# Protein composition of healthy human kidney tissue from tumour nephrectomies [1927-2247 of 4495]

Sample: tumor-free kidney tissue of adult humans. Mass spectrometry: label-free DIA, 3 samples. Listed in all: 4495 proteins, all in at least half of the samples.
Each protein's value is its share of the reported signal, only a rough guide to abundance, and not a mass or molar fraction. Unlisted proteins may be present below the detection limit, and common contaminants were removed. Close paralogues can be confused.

1927. RANBP2: 61 ppm
1928. GNA13: 61 ppm
1929. SAE1: 61 ppm
1930. MRPL4: 61 ppm
1931. SLC25A12: 61 ppm
1932. DNAJC13: 61 ppm
1933. SF3A1: 61 ppm
1934. CA4: 61 ppm
1935. NUDT12: 61 ppm
1936. FMR1: 61 ppm
1937. INF2: 61 ppm
1938. NAXD: 61 ppm
1939. ATP13A1: 60 ppm
1940. PUDP: 60 ppm
1941. SLC22A12: 60 ppm
1942. MARCKS: 60 ppm
1943. PFDN2: 60 ppm
1944. NT5E: 60 ppm
1945. SEPHS1: 60 ppm
1946. GBA3: 60 ppm
1947. NAP1L1: 60 ppm
1948. THSD4: 60 ppm
1949. ATP2B4: 60 ppm
1950. CDHR5: 60 ppm
1951. CDH1: 60 ppm
1952. ATG7: 60 ppm
1953. SEPHS2: 60 ppm
1954. NDUFAF4: 60 ppm
1955. COBLL1: 60 ppm
1956. TCEA1: 60 ppm
1957. PEX11B: 60 ppm
1958. YES1: 60 ppm
1959. SUN2: 60 ppm
1960. GOLGA7: 60 ppm
1961. DDI2: 60 ppm
1962. MYEF2: 59 ppm
1963. XPNPEP3: 59 ppm
1964. P4HA1: 59 ppm
1965. ZNF185: 59 ppm
1966. CUL5: 59 ppm
1967. TNS2: 59 ppm
1968. RAB11FIP5: 59 ppm
1969. CHL1: 59 ppm
1970. SRRM2: 59 ppm
1971. UMPS: 59 ppm
1972. AGFG1: 59 ppm
1973. PRKRA: 59 ppm
1974. PDK3: 59 ppm
1975. DHRS7B: 58 ppm
1976. VPS4A: 58 ppm
1977. MCAM: 58 ppm
1978. PLEKHF2: 58 ppm
1979. TMEM109: 58 ppm
1980. MRPL23: 58 ppm
1981. XPO7: 58 ppm
1982. GNB4: 58 ppm
1983. CYP20A1: 58 ppm
1984. SLC5A1: 58 ppm, seen in 2 of 3
1985. PTK2: 58 ppm
1986. TBC1D17: 58 ppm
1987. ITIH3: 58 ppm
1988. SPART: 58 ppm
1989. PXN: 58 ppm
1990. FLII: 58 ppm
1991. RPS17: 57 ppm
1992. PDAP1: 57 ppm
1993. COQ8A: 57 ppm
1994. CBX3: 57 ppm
1995. RABGGTA: 57 ppm
1996. WASHC4: 57 ppm
1997. SSH3: 57 ppm
1998. VPS13C: 57 ppm
1999. S100A4: 57 ppm
2000. EMC2: 57 ppm
2001. MTTP: 57 ppm
2002. MTRES1: 57 ppm
2003. VPS35L: 57 ppm
2004. WASL: 57 ppm
2005. MRPS16: 57 ppm
2006. SET: 57 ppm
2007. FXR1: 57 ppm
2008. HNRNPAB: 57 ppm
2009. CUL3: 57 ppm
2010. DRG2: 57 ppm
2011. CARS1: 57 ppm
2012. F11R: 57 ppm
2013. RUFY1: 56 ppm
2014. SWAP70: 56 ppm
2015. RNASE6: 56 ppm
2016. DCUN1D1: 56 ppm
2017. RPS6KA1: 56 ppm
2018. HDAC1: 56 ppm
2019. SSRP1: 56 ppm
2020. TBC1D4: 56 ppm
2021. NOP58: 56 ppm
2022. GNB2: 56 ppm
2023. EEA1: 56 ppm
2024. ZMPSTE24: 56 ppm
2025. BASP1: 56 ppm
2026. PRAF2: 56 ppm
2027. KYAT3: 56 ppm
2028. FLRT3: 56 ppm
2029. NUP153: 56 ppm
2030. EPN1: 56 ppm
2031. LSM2: 56 ppm
2032. PDXDC1: 56 ppm
2033. CKMT2: 55 ppm
2034. HMOX2: 55 ppm
2035. GSTT1: 55 ppm, seen in 2 of 3
2036. CCDC47: 55 ppm
2037. IPO5: 55 ppm
2038. DUT: 55 ppm
2039. ARGLU1: 55 ppm
2040. SDHC: 55 ppm
2041. OSGEP: 55 ppm
2042. SETD3: 55 ppm
2043. STX12: 55 ppm
2044. FUBP3: 55 ppm
2045. PURB: 55 ppm
2046. PGP: 55 ppm
2047. PLIN3: 55 ppm
2048. FGF1: 55 ppm
2049. VCAM1: 55 ppm
2050. MRPS15: 55 ppm
2051. EEFSEC: 55 ppm
2052. HDDC3: 54 ppm
2053. DHRS3: 54 ppm
2054. PDPR: 54 ppm
2055. PYGL: 54 ppm
2056. DRG1: 54 ppm
2057. PTGR3: 54 ppm
2058. C2: 54 ppm
2059. MANF: 54 ppm
2060. RPS23: 54 ppm
2061. AFDN: 54 ppm
2062. C11orf68: 54 ppm
2063. MCU: 54 ppm
2064. PPM1B: 54 ppm
2065. ERLIN1: 54 ppm
2066. IPO4: 54 ppm
2067. TARS2: 54 ppm
2068. PLOD3: 54 ppm
2069. LYRM4: 53 ppm
2070. SCFD1: 53 ppm
2071. UACA: 53 ppm
2072. CCDC9: 53 ppm
2073. PCNA: 53 ppm
2074. PSPC1: 53 ppm
2075. GNAQ: 53 ppm
2076. ESYT2: 53 ppm
2077. EARS2: 53 ppm
2078. CIAO1: 53 ppm
2079. SAR1A: 53 ppm
2080. VPS52: 53 ppm
2081. ECPAS: 53 ppm
2082. SMPDL3B: 53 ppm
2083. FRAS1: 53 ppm
2084. ADAR: 53 ppm
2085. ACIN1: 53 ppm
2086. C1QB: 53 ppm
2087. SURF1: 53 ppm
2088. PON2: 53 ppm
2089. RPL14: 53 ppm
2090. PFDN6: 53 ppm
2091. CSNK2A2: 53 ppm
2092. ARSL: 52 ppm
2093. SLC25A42: 52 ppm
2094. DFFA: 52 ppm
2095. ARFGAP2: 52 ppm
2096. TBC1D13: 52 ppm
2097. RCC1L: 52 ppm
2098. VPS51: 52 ppm
2099. SLC7A8: 52 ppm
2100. ELOC: 52 ppm
2101. SCAMP3: 52 ppm
2102. PPAT: 52 ppm
2103. HAX1: 52 ppm
2104. DOCK1: 52 ppm
2105. CPM: 52 ppm
2106. ADI1: 52 ppm
2107. MRPL17: 52 ppm
2108. PLEKHA5: 52 ppm
2109. CAPS: 52 ppm
2110. PNPLA6: 51 ppm
2111. RHOT1: 51 ppm
2112. GAK: 51 ppm
2113. OSBPL8: 51 ppm
2114. HDDC2: 51 ppm
2115. SLC28A1: 51 ppm
2116. L2HGDH: 51 ppm
2117. PRPF6: 51 ppm
2118. CTNNBL1: 51 ppm
2119. AMPD2: 51 ppm
2120. PLEKHA6: 51 ppm
2121. SCYL2: 51 ppm
2122. EML1: 51 ppm
2123. KYNU: 51 ppm
2124. ANK2: 51 ppm
2125. CFHR5: 51 ppm
2126. PYCR3: 51 ppm
2127. FARS2: 51 ppm
2128. RAB5A: 51 ppm
2129. HDHD2: 51 ppm
2130. FNTA: 51 ppm
2131. DCPS: 51 ppm
2132. ITGA2: 51 ppm
2133. APOM: 51 ppm
2134. ARHGAP17: 51 ppm
2135. RELCH: 50 ppm
2136. ARF6: 50 ppm
2137. VASP: 50 ppm
2138. CHD4: 50 ppm
2139. RUVBL1: 50 ppm
2140. EIF4G2: 50 ppm
2141. PALM2AKAP2: 50 ppm
2142. PRKAA2: 50 ppm
2143. AP3S1: 50 ppm
2144. CPB2: 50 ppm
2145. ABCF3: 50 ppm
2146. SELENOP: 50 ppm
2147. PITHD1: 50 ppm
2148. CUL2: 50 ppm
2149. SAFB2: 50 ppm
2150. MAP1B: 50 ppm
2151. UCHL5: 50 ppm
2152. RBM12: 50 ppm
2153. AGTRAP: 49 ppm
2154. TOM1L1: 49 ppm
2155. WDR81: 49 ppm
2156. MRPS23: 49 ppm
2157. MRPL14: 49 ppm
2158. DYNC1LI1: 49 ppm
2159. MVK: 49 ppm
2160. GMPS: 49 ppm
2161. ARMC1: 49 ppm
2162. SH3GL1: 49 ppm
2163. PAIP1: 49 ppm
2164. PSMG2: 49 ppm
2165. VPS11: 49 ppm
2166. APOL2: 49 ppm
2167. TBC1D15: 49 ppm
2168. ABCB7: 49 ppm
2169. LRRFIP1: 49 ppm
2170. SLC6A8: 49 ppm
2171. PIR: 49 ppm
2172. FKBP3: 49 ppm
2173. NAP1L4: 49 ppm
2174. HPCAL1: 49 ppm
2175. USP7: 49 ppm
2176. BROX: 49 ppm
2177. COL4A4: 48 ppm
2178. FOXK1: 48 ppm
2179. COPS5: 48 ppm
2180. PPME1: 48 ppm
2181. NUP210: 48 ppm
2182. CCDC93: 48 ppm
2183. MMAB: 48 ppm
2184. PHLDB1: 48 ppm
2185. EMC1: 48 ppm
2186. NUMB: 48 ppm
2187. SLC22A13: 48 ppm
2188. MAP7: 48 ppm
2189. FKBP15: 48 ppm
2190. CD99: 48 ppm
2191. TMED9: 48 ppm
2192. UBE2Z: 48 ppm
2193. MAPK14: 48 ppm
2194. DCTN6: 48 ppm
2195. DNAJB1: 48 ppm
2196. TRIP10: 48 ppm
2197. UBTF: 48 ppm
2198. TSNAX: 47 ppm
2199. BIN1: 47 ppm
2200. CNOT1: 47 ppm
2201. NUBPL: 47 ppm
2202. BAIAP2: 47 ppm
2203. LLGL2: 47 ppm
2204. MT-ND5: 47 ppm
2205. ARMC10: 47 ppm
2206. RFTN1: 47 ppm
2207. LNPK: 47 ppm
2208. AFMID: 47 ppm
2209. PTPRC: 47 ppm
2210. ADSS2: 47 ppm
2211. IFIT1: 47 ppm
2212. LIMCH1: 47 ppm
2213. CDC5L: 47 ppm
2214. MAP1S: 47 ppm
2215. SRSF9: 47 ppm
2216. EIF2A: 47 ppm
2217. TM9SF2: 47 ppm
2218. GATD1: 47 ppm
2219. AAK1: 47 ppm
2220. LCMT1: 47 ppm
2221. SLC16A1: 47 ppm
2222. EIF3F: 47 ppm
2223. OSBPL9: 47 ppm
2224. ACOT11: 47 ppm
2225. PKN2: 47 ppm
2226. MRPS33: 47 ppm
2227. SPTBN2: 47 ppm
2228. WDR37: 47 ppm
2229. RPA1: 47 ppm
2230. ATP6V1F: 46 ppm
2231. POLR2B: 46 ppm
2232. TGOLN2: 46 ppm
2233. ADSS1: 46 ppm
2234. SRC: 46 ppm
2235. SLC2A9: 46 ppm
2236. UBXN1: 46 ppm
2237. MRPS25: 46 ppm
2238. RPL19: 46 ppm
2239. ASPH: 46 ppm
2240. ERAP1: 46 ppm
2241. ABCF1: 46 ppm
2242. DENND10: 46 ppm
2243. CDV3: 46 ppm
2244. PAPSS2: 46 ppm
2245. MYH14: 46 ppm
2246. SNX18: 46 ppm
2247. HSPBP1: 46 ppm